# Arabidopsis thaliana PLC1 (Phosphoinositide phospholipase C 1)

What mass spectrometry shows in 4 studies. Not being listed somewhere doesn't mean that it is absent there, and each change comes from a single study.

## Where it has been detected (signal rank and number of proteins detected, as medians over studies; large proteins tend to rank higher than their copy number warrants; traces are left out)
- root: #3000 of 7800 (2 studies, 2000 to 4000)

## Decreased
- pNHP2 line vs wild type [leaves of 28-day-old Arabidopsis thaliana plants]: quantified only in Wild type (n=3)
- 10 mM KNO3 vs 1 mM KNO3, in Col-0 wild type [roots of 11-day-old Arabidopsis thaliana seedlings]: 1.8× (n=4)

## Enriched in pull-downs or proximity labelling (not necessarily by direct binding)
- TurboID-ROP6 pull-down vs TurboID-YFP alone, both IAA-treated [streptavidin pull-downs from 7-day-old Arabidopsis thaliana seedlings expressing TurboID-Venus-ROP6 vs streptavidin pull-downs from 7-day-old Arabidopsis thaliana seedlings expressing TurboID-YFP]: 4.4× (n=3)